## Protein abundance in Eubacterium maltosivorans grown on maltose (1 to 318 of 1273)

Eubacterium maltosivorans is a strictly anaerobic human gut bacterium that ferments sugars to butyrate and acetate and can also grow on one-carbon compounds. Here whole cells were grown in basal medium with maltose, a glucose disaccharide, as the carbon source, harvested in late exponential phase and lysed for label-free proteomics.

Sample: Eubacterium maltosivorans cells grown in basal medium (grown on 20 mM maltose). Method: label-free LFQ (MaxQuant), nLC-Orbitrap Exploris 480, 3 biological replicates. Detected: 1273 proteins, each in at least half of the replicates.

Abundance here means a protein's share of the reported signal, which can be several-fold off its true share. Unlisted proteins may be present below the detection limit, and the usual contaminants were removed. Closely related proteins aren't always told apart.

| gene or accession | description | amount (ppm) | found in |
| --- | --- | --- | --- |
| QCT73081.1 | glutamate decarboxylase | 40000 | 3/3 |
| QCT72007.1 | formate--tetrahydrofolate ligase | 36000 | 3/3 |
| QCT71852.1 | elongation factor Tu | 34000 | 3/3 |
| QCT73392.1 | Glu/Leu/Phe/Val dehydrogenase | 28000 | 3/3 |
| QCT71340.1 | hypothetical protein CPZ25_008350 | 24000 | 3/3 |
| QCT69942.1 | pyruvate:ferredoxin (flavodoxin) oxidoreductase | 21000 | 3/3 |
| QCT71492.1 | HU family DNA-binding protein | 21000 | 3/3 |
| QCT72005.1 | bifunctional 5,10-methylenetetrahydrofolate dehydrogenase/5,10-methenyltetrahydrofolate cyclohydrolase | 17000 | 3/3 |
| QCT72616.1 | acetyl-CoA C-acetyltransferase | 17000 | 3/3 |
| QCT72835.1 | type I glyceraldehyde-3-phosphate dehydrogenase | 16000 | 3/3 |
| QCT72619.1 | acyl-CoA dehydrogenase | 13000 | 3/3 |
| QCT73117.1 | chaperonin GroEL | 11000 | 3/3 |
| QCT70139.1 | aldehyde ferredoxin oxidoreductase | 11000 | 3/3 |
| QCT71350.1 | hypothetical protein CPZ25_008400 | 11000 | 3/3 |
| QCT71736.1 | 50S ribosomal protein L2 | 9300 | 3/3 |
| QCT73082.1 | glutamate:gamma-aminobutyrate antiporter | 9200 | 3/3 |
| QCT73312.1 | molecular chaperone DnaK | 9100 | 3/3 |
| QCT72004.1 | 5,10-methylenetetrahydrofolate reductase | 9000 | 3/3 |
| QCT70298.1 | CsbD family protein | 8800 | 3/3 |
| QCT70691.1 | cell division protein FtsZ | 8100 | 3/3 |
| QCT71712.1 | 30S ribosomal protein S4 | 7800 | 3/3 |
| QCT70666.1 | ribosome recycling factor | 6700 | 3/3 |
| QCT72943.1 | elongation factor G | 6700 | 3/3 |
| QCT73591.1 | V-type ATP synthase subunit A | 6700 | 3/3 |
| QCT72390.1 | 3-deoxy-7-phosphoheptulonate synthase | 6500 | 3/3 |
| QCT70400.1 | V-type ATP synthase subunit B | 6300 | 3/3 |
| QCT70780.1 | XRE family transcriptional regulator | 6300 | 3/3 |
| QCT73571.1 | PTS glucose transporter subunit IIA | 6200 | 3/3 |
| QCT72002.1 | dihydrolipoyl dehydrogenase | 6200 | 3/3 |
| QCT71714.1 | 30S ribosomal protein S13 | 6100 | 3/3 |
| QCT70678.1 | bifunctional 4-hydroxy-3-methylbut-2-enyl diphosphate reductase/30S ribosomal protein S1 | 6100 | 3/3 |
| QCT71230.1 | pyruvate kinase | 6000 | 3/3 |
| QCT70086.1 | pyruvate, phosphate dikinase | 5900 | 3/3 |
| QCT70796.1 | ubiquinone biosynthesis protein COQ7 | 5800 | 3/3 |
| QCT71855.1 | 30S ribosomal protein S12 | 5500 | 3/3 |
| QCT71710.1 | 50S ribosomal protein L17 | 5400 | 3/3 |
| QCT72618.1 | 3-hydroxybutyryl-CoA dehydrogenase | 5400 | 3/3 |
| QCT70423.1 | 50S ribosomal protein L20 | 5400 | 3/3 |
| QCT70797.1 | DUF2184 domain-containing protein | 5300 | 3/3 |
| QCT73670.1 | dihydroxyacetone kinase subunit DhaK | 5200 | 3/3 |
| QCT73260.1 | CO dehydrogenase/CO-methylating acetyl-CoA synthase complex subunit beta | 5100 | 3/3 |
| QCT72444.1 | XRE family transcriptional regulator | 4700 | 3/3 |
| QCT72385.1 | hypothetical protein CPZ25_013940 | 4400 | 3/3 |
| QCT71706.1 | 50S ribosomal protein L13 | 4400 | 3/3 |
| QCT71853.1 | elongation factor G | 4400 | 3/3 |
| QCT71724.1 | 50S ribosomal protein L6 | 4300 | 3/3 |
| QCT72003.1 | 5,10-methylenetetrahydrofolate reductase | 4200 | 3/3 |
| QCT72905.1 | fructose-1,6-bisphosphate aldolase, class II | 4200 | 3/3 |
| QCT73396.1 | 2-oxoglutarate oxidoreductase | 4200 | 3/3 |
| QCT73274.1 | 50S ribosomal protein L1 | 4200 | 3/3 |
| QCT72617.1 | enoyl-CoA hydratase | 4000 | 3/3 |
| QCT71722.1 | 30S ribosomal protein S5 | 4000 | 3/3 |
| QCT71854.1 | 30S ribosomal protein S7 | 3900 | 3/3 |
| QCT71739.1 | 50S ribosomal protein L3 | 3900 | 3/3 |
| QCT72870.1 | 3-phosphoserine/phosphohydroxythreonine transaminase | 3800 | 3/3 |
| QCT71728.1 | 50S ribosomal protein L24 | 3800 | 3/3 |
| QCT70142.1 | NADH-quinone oxidoreductase subunit NuoF | 3600 | 3/3 |
| QCT72836.1 | phosphoglycerate kinase | 3600 | 3/3 |
| QCT73504.1 | phosphate propanoyltransferase | 3600 | 3/3 |
| QCT71734.1 | 50S ribosomal protein L22 | 3500 | 3/3 |
| QCT70773.1 | glycerate kinase | 3500 | 3/3 |
| QCT71735.1 | 30S ribosomal protein S19 | 3500 | 3/3 |
| QCT71720.1 | 50S ribosomal protein L15 | 3500 | 3/3 |
| QCT70302.1 | 30S ribosomal protein S15 | 3500 | 3/3 |
| QCT73362.1 | 50S ribosomal protein L31 | 3500 | 3/3 |
| QCT73537.1 | 50S ribosomal protein L19 | 3400 | 3/3 |
| QCT73377.1 | competence protein TfoX | 3400 | 3/3 |
| QCT73040.1 | 30S ribosomal protein S21 | 3400 | 3/3 |
| QCT73256.1 | acetyl-CoA synthase subunit gamma | 3300 | 3/3 |
| QCT71776.1 | propanediol dehydratase small subunit PduE | 3200 | 3/3 |
| QCT70397.1 | hypothetical protein CPZ25_003365 | 3200 | 3/3 |
| QCT73397.1 | 2-oxoacid:ferredoxin oxidoreductase subunit gamma | 3200 | 3/3 |
| QCT73395.1 | 3-methyl-2-oxobutanoate dehydrogenase subunit VorB | 3100 | 3/3 |
| QCT71870.1 | rubrerythrin family protein | 3100 | 3/3 |
| QCT71740.1 | 30S ribosomal protein S10 | 3000 | 3/3 |
| QCT72510.1 | FAD/NAD(P)-binding oxidoreductase | 2900 | 3/3 |
| QCT70076.1 | LacI family transcriptional regulator | 2900 | 3/3 |
| QCT72391.1 | prephenate dehydrogenase | 2900 | 3/3 |
| QCT71802.1 | transketolase | 2800 | 3/3 |
| QCT73221.1 | ribosome-associated translation inhibitor RaiA | 2800 | 3/3 |
| QCT71857.1 | DNA-directed RNA polymerase subunit beta | 2800 | 3/3 |
| QCT71705.1 | 30S ribosomal protein S9 | 2800 | 3/3 |
| QCT73258.1 | carbon-monoxide dehydrogenase catalytic subunit | 2800 | 3/3 |
| QCT71777.1 | propanediol dehydratase medium subunit PduD | 2700 | 3/3 |
| QCT71750.1 | tyrosine--tRNA ligase | 2600 | 3/3 |
| QCT71019.1 | 50S ribosomal protein L28 | 2600 | 3/3 |
| QCT73441.1 | ABC transporter ATP-binding protein | 2600 | 3/3 |
| QCT70424.1 | 50S ribosomal protein L35 | 2500 | 3/3 |
| QCT71733.1 | 30S ribosomal protein S3 | 2500 | 3/3 |
| QCT69869.1 | hypothetical protein CPZ25_000625 | 2500 | 3/3 |
| QCT73558.1 | butyryl-CoA:acetate CoA-transferase | 2500 | 3/3 |
| QCT72157.1 | LD-carboxypeptidase | 2500 | 3/3 |
| QCT72871.1 | 3-phosphoglycerate dehydrogenase | 2400 | 3/3 |
| QCT70669.1 | translation elongation factor Ts | 2300 | 3/3 |
| QCT71730.1 | 30S ribosomal protein S17 | 2300 | 3/3 |
| QCT71725.1 | 30S ribosomal protein S8 | 2200 | 3/3 |
| QCT71727.1 | 50S ribosomal protein L5 | 2200 | 3/3 |
| QCT71814.1 | phospho-sugar mutase | 2200 | 3/3 |
| QCT73257.1 | carbon monoxide dehydrogenase | 2200 | 3/3 |
| QCT72857.1 | rubrerythrin family protein | 2200 | 3/3 |
| QCT70010.1 | beta-ketoacyl-[acyl-carrier-protein] synthase II | 2200 | 3/3 |
| QCT72932.1 | phosphoenolpyruvate--protein phosphotransferase | 2200 | 3/3 |
| QCT72370.1 | trimethylamine methyltransferase | 2200 | 3/3 |
| QCT71595.1 | methyltransferase domain-containing protein | 2100 | 3/3 |
| QCT71723.1 | 50S ribosomal protein L18 | 2100 | 3/3 |
| QCT71858.1 | DNA-directed RNA polymerase subunit beta | 2100 | 3/3 |
| QCT73275.1 | 50S ribosomal protein L10 | 2100 | 3/3 |
| QCT73255.1 | acetyl-CoA synthase subunit delta | 2100 | 3/3 |
| QCT71713.1 | 30S ribosomal protein S11 | 2100 | 3/3 |
| QCT72493.1 | RpiB/LacA/LacB family sugar-phosphate isomerase | 2000 | 3/3 |
| QCT71778.1 | propanediol dehydratase large subunit PduC | 2000 | 3/3 |
| QCT71344.1 | 6-phospho-alpha-glucosidase | 2000 | 3/3 |
| QCT72886.1 | GGGtGRT protein | 2000 | 3/3 |
| QCT70907.1 | ketol-acid reductoisomerase | 1900 | 3/3 |
| QCT72496.1 | dihydroxyacetone kinase subunit L | 1900 | 3/3 |
| QCT70394.1 | hypothetical protein CPZ25_003350 | 1900 | 3/3 |
| QCT72986.1 | ferredoxin | 1900 | 3/3 |
| QCT73383.1 | glycerol dehydrogenase | 1900 | 3/3 |
| QCT73611.1 | 2,3-diphosphoglycerate-dependent phosphoglycerate mutase | 1900 | 3/3 |
| QCT69917.1 | ATP-dependent chaperone ClpB | 1900 | 3/3 |
| QCT71803.1 | transketolase | 1800 | 3/3 |
| QCT72087.1 | phosphopyruvate hydratase | 1800 | 3/3 |
| QCT73223.1 | preprotein translocase subunit SecA | 1800 | 3/3 |
| QCT71780.1 | propanediol utilization microcompartment protein PduA | 1800 | 3/3 |
| QCT71594.1 | hypothetical protein CPZ25_009740 | 1800 | 3/3 |
| QCT71737.1 | 50S ribosomal protein L23 | 1700 | 3/3 |
| QCT71242.1 | glycerol kinase | 1700 | 3/3 |
| QCT71241.1 | dihydroxyacetone kinase subunit DhaK | 1700 | 3/3 |
| QCT71711.1 | DNA-directed RNA polymerase subunit alpha | 1700 | 3/3 |
| QCT71738.1 | 50S ribosomal protein L4 | 1600 | 3/3 |
| QCT71007.1 | 4Fe-4S dicluster domain-containing protein | 1600 | 3/3 |
| QCT70145.1 | Xaa-His dipeptidase | 1600 | 3/3 |
| QCT72872.1 | DUF1015 domain-containing protein | 1600 | 3/3 |
| QCT70303.1 | polyribonucleotide nucleotidyltransferase | 1600 | 3/3 |
| QCT71779.1 | propanediol utilization microcompartment protein PduB | 1600 | 3/3 |
| QCT73276.1 | 50S ribosomal protein L7/L12 | 1600 | 3/3 |
| QCT73273.1 | 50S ribosomal protein L11 | 1600 | 3/3 |
| QCT70069.1 | DNA-binding response regulator | 1500 | 3/3 |
| QCT71721.1 | 50S ribosomal protein L30 | 1500 | 3/3 |
| QCT69943.1 | NADP-dependent glyceraldehyde-3-phosphate dehydrogenase | 1500 | 3/3 |
| QCT71302.1 | ABC transporter substrate-binding protein | 1500 | 3/3 |
| QCT73364.1 | elongation factor P | 1500 | 3/3 |
| QCT73234.1 | cysteine synthase A | 1500 | 3/3 |
| QCT69936.1 | acyl-CoA dehydrogenase | 1400 | 3/3 |
| QCT72934.1 | YtxH domain-containing protein | 1400 | 3/3 |
| QCT72927.1 | 2-oxoacid:acceptor oxidoreductase subunit alpha | 1400 | 3/3 |
| QCT70671.1 | ATP-dependent protease ATPase subunit HslU | 1300 | 3/3 |
| QCT71240.1 | dihydroxyacetone kinase subunit L | 1300 | 3/3 |
| QCT72907.1 | XRE family transcriptional regulator | 1300 | 3/3 |
| QCT70395.1 | V-type ATP synthase subunit I | 1300 | 3/3 |
| QCT70398.1 | hypothetical protein CPZ25_003370 | 1300 | 3/3 |
| QCT72621.1 | electron transfer flavoprotein subunit alpha/FixB family protein | 1300 | 3/3 |
| QCT73378.1 | glycine--tRNA ligase | 1300 | 3/3 |
| QCT70425.1 | translation initiation factor IF-3 | 1300 | 3/3 |
| QCT71221.1 | methionine adenosyltransferase | 1300 | 3/3 |
| QCT70058.1 | 50S ribosomal protein L21 | 1200 | 3/3 |
| QCT73322.1 | amino acid-binding protein | 1200 | 3/3 |
| QCT72620.1 | electron transfer flavoprotein subunit beta/FixA family protein | 1200 | 3/3 |
| QCT72008.1 | methyltetrahydrofolate cobalamin methyltransferase | 1200 | 3/3 |
| QCT72926.1 | 2-oxoacid:ferredoxin oxidoreductase subunit beta | 1200 | 3/3 |
| QCT72854.1 | LemA family protein | 1200 | 3/3 |
| QCT71600.1 | glucose-1-phosphate thymidylyltransferase | 1200 | 3/3 |
| QCT70075.1 | aspartate aminotransferase | 1100 | 3/3 |
| QCT71265.1 | FprA family A-type flavoprotein | 1100 | 3/3 |
| QCT72193.1 | thioredoxin | 1100 | 3/3 |
| QCT70670.1 | 30S ribosomal protein S2 | 1100 | 3/3 |
| QCT71610.1 | glucose-1-phosphate adenylyltransferase subunit GlgD | 1100 | 3/3 |
| QCT72001.1 | glycine cleavage system protein GcvH | 1100 | 3/3 |
| QCT71415.1 | PTS fructose transporter subunit IIC | 1100 | 3/3 |
| QCT70282.1 | uroporphyrinogen decarboxylase | 1100 | 3/3 |
| QCT73632.1 | ATP-dependent metallopeptidase FtsH/Yme1/Tma family protein | 1100 | 3/3 |
| QCT72053.1 | hypothetical protein CPZ25_012180 | 1100 | 3/3 |
| QCT72421.1 | PTS sorbitol transporter subunit IIB | 1100 | 3/3 |
| QCT73259.1 | carbon monoxide dehydrogenase | 1000 | 3/3 |
| QCT69838.1 | dihydrodipicolinate reductase | 1000 | 3/3 |
| QCT73327.1 | trigger factor | 1000 | 3/3 |
| QCT72984.1 | (2Fe-2S) ferredoxin domain-containing protein | 990 | 3/3 |
| QCT71207.1 | leucine--tRNA ligase | 990 | 3/3 |
| QCT71609.1 | glucose-1-phosphate adenylyltransferase | 990 | 3/3 |
| QCT73359.1 | 30S ribosomal protein S20 | 980 | 3/3 |
| QCT70138.1 | 4Fe-4S dicluster domain-containing protein | 970 | 3/3 |
| QCT72974.1 | phosphate butyryltransferase | 970 | 3/3 |
| QCT71446.1 | ribonuclease J | 940 | 3/3 |
| QCT71362.1 | IMP dehydrogenase | 930 | 3/3 |
| QCT71764.1 | hypothetical protein CPZ25_010640 | 930 | 3/3 |
| QCT71306.1 | ribonuclease Y | 920 | 3/3 |
| QCT73067.1 | nitroreductase | 910 | 3/3 |
| QCT70603.1 | V-type ATP synthase subunit A | 910 | 3/3 |
| QCT72985.1 | 4Fe-4S dicluster domain-containing protein | 900 | 3/3 |
| QCT71231.1 | 6-phosphofructokinase | 880 | 3/3 |
| QCT71324.1 | hydrolase | 880 | 3/3 |
| QCT72840.1 | sodium-translocating pyrophosphatase | 880 | 3/3 |
| QCT73642.1 | aldehyde dehydrogenase EutE | 870 | 3/3 |
| QCT71580.1 | glutamine ABC transporter substrate-binding protein | 870 | 3/3 |
| QCT72449.1 | hypothetical protein CPZ25_014280 | 870 | 3/3 |
| QCT69797.1 | toxic anion resistance protein | 860 | 3/3 |
| QCT70401.1 | V-type ATP synthase subunit D | 840 | 3/3 |
| QCT73277.1 | proline--tRNA ligase | 830 | 3/3 |
| QCT72866.1 | pyruvate carboxylase | 810 | 3/3 |
| QCT72226.1 | 50S ribosomal protein L9 | 810 | 3/3 |
| QCT73222.1 | hypothetical protein CPZ25_018520 | 810 | 3/3 |
| QCT71732.1 | 50S ribosomal protein L16 | 810 | 3/3 |
| QCT71031.1 | YicC family protein | 800 | 3/3 |
| QCT72268.1 | HAD family hydrolase | 800 | 3/3 |
| QCT71767.1 | electron transport complex protein RnfC | 780 | 3/3 |
| QCT70708.1 | hypothetical protein CPZ25_004985 | 780 | 3/3 |
| QCT71729.1 | 50S ribosomal protein L14 | 770 | 3/3 |
| QCT70928.1 | foldase | 770 | 3/3 |
| QCT70292.1 | indolepyruvate ferredoxin oxidoreductase subunit alpha | 770 | 3/3 |
| QCT72638.1 | zinc ABC transporter substrate-binding protein | 760 | 3/3 |
| QCT70662.1 | translation initiation factor IF-2 | 750 | 3/3 |
| QCT73522.1 | acetate kinase | 750 | 3/3 |
| QCT73351.1 | aspartate--tRNA ligase | 740 | 3/3 |
| QCT72417.1 | sn-glycerol-1-phosphate dehydrogenase | 740 | 3/3 |
| QCT71601.1 | dTDP-4-dehydrorhamnose reductase | 740 | 3/3 |
| QCT73229.1 | helix-turn-helix domain-containing protein | 730 | 3/3 |
| QCT72976.1 | hypothetical protein CPZ25_017125 | 730 | 3/3 |
| QCT71323.1 | phosphoribosylformylglycinamidine synthase | 730 | 3/3 |
| QCT71817.1 | ribose 5-phosphate isomerase B | 720 | 3/3 |
| QCT70998.1 | serine--tRNA ligase | 720 | 3/3 |
| QCT73239.1 | ABC transporter substrate-binding protein | 720 | 3/3 |
| QCT69773.1 | hypothetical protein CPZ25_000130 | 710 | 3/3 |
| QCT73393.1 | ATP-binding protein | 710 | 3/3 |
| QCT70993.1 | peptidase M16 | 710 | 3/3 |
| QCT72257.1 | DNA gyrase subunit A | 710 | 3/3 |
| QCT73644.1 | cobalamin-binding protein | 700 | 3/3 |
| QCT70297.1 | vitamin B12-dependent ribonucleotide reductase | 700 | 3/3 |
| QCT69777.1 | hypothetical protein CPZ25_000155 | 700 | 3/3 |
| QCT72628.1 | isoleucine--tRNA ligase | 690 | 3/3 |
| QCT70435.1 | threonine--tRNA ligase | 690 | 3/3 |
| QCT70455.1 | citrate/2-methylcitrate synthase | 690 | 3/3 |
| QCT72247.1 | protein jag | 690 | 3/3 |
| QCT73122.1 | Glu/Leu/Phe/Val dehydrogenase | 680 | 3/3 |
| QCT71321.1 | phosphoribosylaminoimidazolesuccinocarboxamide synthase | 670 | 3/3 |
| QCT72856.1 | hypothetical protein CPZ25_016515 | 670 | 3/3 |
| QCT73105.1 | glycosyl hydrolase | 670 | 3/3 |
| QCT71349.1 | hypothetical protein CPZ25_008395 | 660 | 3/3 |
| QCT71467.1 | pyridine nucleotide-disulfide oxidoreductase | 650 | 3/3 |
| QCT71848.1 | FAA hydrolase family protein | 640 | 3/3 |
| QCT73589.1 | RNA polymerase sigma factor RpoD | 640 | 3/3 |
| QCT69926.1 | glucose-6-phosphate isomerase | 640 | 3/3 |
| QCT71978.1 | hypothetical protein CPZ25_011795 | 640 | 3/3 |
| QCT71008.1 | NADH-quinone oxidoreductase subunit NuoF | 640 | 3/3 |
| QCT73331.1 | glutamate--tRNA ligase | 630 | 3/3 |
| QCT71297.1 | dipeptide epimerase | 620 | 3/3 |
| QCT71878.1 | glutamine synthetase type III | 620 | 3/3 |
| QCT72838.1 | 2,3-bisphosphoglycerate-independent phosphoglycerate mutase | 620 | 3/3 |
| QCT71614.1 | lysine--tRNA ligase | 610 | 3/3 |
| QCT71598.1 | dTDP-glucose 4,6-dehydratase | 610 | 3/3 |
| QCT70667.1 | UMP kinase | 610 | 3/3 |
| QCT73041.1 | GatB/YqeY domain-containing protein | 610 | 3/3 |
| QCT69940.1 | isocitrate/isopropylmalate dehydrogenase family protein | 610 | 3/3 |
| QCT70141.1 | NAD(P)H-dependent oxidoreductase subunit E | 600 | 3/3 |
| QCT69945.1 | DUF1858 domain-containing protein | 600 | 3/3 |
| QCT71299.1 | ABC transporter ATP-binding protein | 600 | 3/3 |
| QCT71731.1 | 50S ribosomal protein L29 | 600 | 3/3 |
| QCT70568.1 | glutamine--tRNA ligase/YqeY domain fusion protein | 600 | 3/3 |
| QCT72394.1 | CRISPR-associated protein | 590 | 3/3 |
| QCT72234.1 | 30S ribosomal protein S18 | 590 | 3/3 |
| QCT70707.1 | 4Fe-4S dicluster domain-containing protein | 590 | 3/3 |
| QCT73168.1 | hypothetical protein CPZ25_018235 | 590 | 3/3 |
| QCT73062.1 | Asp-tRNA(Asn)/Glu-tRNA(Gln) amidotransferase subunit GatA | 580 | 3/3 |
| QCT71384.1 | hypothetical protein CPZ25_008590 | 580 | 3/3 |
| QCT71775.1 | diol dehydratase reactivase subunit alpha | 580 | 3/3 |
| QCT73320.1 | PBP1A family penicillin-binding protein | 580 | 3/3 |
| QCT71017.1 | DAK2 domain-containing protein | 570 | 3/3 |
| QCT70807.1 | YebC/PmpR family DNA-binding transcriptional regulator | 570 | 3/3 |
| QCT72946.1 | tryptophan--tRNA ligase | 570 | 3/3 |
| QCT72424.1 | pyridoxal phosphate-dependent aminotransferase | 570 | 2/3 |
| QCT73531.1 | signal recognition particle protein | 570 | 3/3 |
| QCT71042.1 | 2-hydroxyacid dehydrogenase | 560 | 3/3 |
| QCT70166.1 | hydroxylamine reductase | 560 | 3/3 |
| QCT72647.1 | lactate utilization protein | 560 | 3/3 |
| QCT69846.1 | glycerol-3-phosphate dehydrogenase | 550 | 3/3 |
| QCT71220.1 | cell division ATP-binding protein FtsE | 550 | 3/3 |
| QCT71716.1 | translation initiation factor IF-1 | 550 | 3/3 |
| QCT72879.1 | 5-formyltetrahydrofolate cyclo-ligase | 550 | 3/3 |
| QCT70791.1 | electron transport complex subunit RsxC | 540 | 3/3 |
| QCT72942.1 | SigB/SigF/SigG family RNA polymerase sigma factor | 540 | 3/3 |
| QCT70060.1 | 50S ribosomal protein L27 | 540 | 3/3 |
| QCT72940.1 | anti-sigma factor antagonist | 540 | 3/3 |
| QCT71502.1 | UDP-N-acetylmuramate--L-alanine ligase | 540 | 3/3 |
| QCT70705.1 | PFL family protein | 530 | 3/3 |
| QCT71345.1 | PTS alpha-glucoside transporter subunit IIBC | 530 | 3/3 |
| QCT70418.1 | phenylalanine--tRNA ligase subunit beta | 530 | 3/3 |
| QCT70399.1 | V-type ATP synthase subunit F | 530 | 3/3 |
| QCT73063.1 | Asp-tRNA(Asn)/Glu-tRNA(Gln) amidotransferase subunit GatB | 530 | 3/3 |
| QCT71495.1 | peptidylprolyl isomerase | 530 | 3/3 |
| QCT73087.1 | formate dehydrogenase subunit alpha | 520 | 3/3 |
| QCT71815.1 | UTP--glucose-1-phosphate uridylyltransferase | 520 | 3/3 |
| QCT71611.1 | glycogen synthase GlgA | 520 | 3/3 |
| QCT70620.1 | transcriptional regulator | 520 | 3/3 |
| QCT72648.1 | phosphoglycolate phosphatase | 510 | 3/3 |
| QCT70013.1 | valine--tRNA ligase | 510 | 3/3 |
| QCT71287.1 | hypothetical protein CPZ25_008075 | 510 | 3/3 |
| QCT70411.1 | phosphoglucosamine mutase | 510 | 3/3 |
| QCT73544.1 | glycerol kinase | 510 | 3/3 |
| QCT73572.1 | PRD domain-containing protein | 500 | 3/3 |
| QCT71451.1 | alanine--tRNA ligase | 500 | 3/3 |
| QCT70910.1 | ABC transporter substrate-binding protein | 500 | 3/3 |
| QCT72498.1 | amino acid ABC transporter substrate-binding protein | 500 | 3/3 |
| QCT72887.1 | hypothetical protein CPZ25_016670 | 500 | 3/3 |
| QCT72837.1 | triose-phosphate isomerase | 500 | 3/3 |
| QCT72906.1 | hypothetical protein CPZ25_016770 | 490 | 3/3 |
| QCT70181.1 | FAD-binding oxidoreductase | 490 | 3/3 |
| QCT72256.1 | DNA topoisomerase (ATP-hydrolyzing) subunit B | 480 | 3/3 |
| QCT71269.1 | transglutaminase | 480 | 3/3 |
| QCT70985.1 | peptidylprolyl isomerase | 480 | 3/3 |
| QCT71348.1 | hypothetical protein CPZ25_008390 | 470 | 3/3 |
| QCT71400.1 | cysteine--tRNA ligase | 470 | 3/3 |
| QCT72146.1 | class I SAM-dependent methyltransferase | 470 | 3/3 |
| QCT73570.1 | aspartate-semialdehyde dehydrogenase | 460 | 3/3 |
| QCT73039.1 | glutathione peroxidase | 460 | 3/3 |
| QCT72248.1 | membrane protein insertase YidC | 460 | 3/3 |
| QCT73226.1 | 4Fe-4S dicluster domain-containing protein | 460 | 3/3 |
| QCT71180.1 | radical SAM protein | 460 | 3/3 |
| QCT69997.1 | alcohol dehydrogenase | 450 | 3/3 |
| QCT71298.1 | dipeptide ABC transporter ATP-binding protein | 450 | 3/3 |

Glutamate decarboxylase and the glutamate:gamma-aminobutyrate antiporter rank high, together forming an acid-resistance and decarboxylation system. Enzymes of the tetrahydrofolate branch of the Wood–Ljungdahl pathway (formate–tetrahydrofolate ligase, methylenetetrahydrofolate dehydrogenase/cyclohydrolase and reductase) are prominent. So are the butyrate-forming enzymes: acetyl-CoA acetyltransferase, 3-hydroxybutyryl-CoA dehydrogenase, enoyl-CoA hydratase and acyl-CoA dehydrogenase.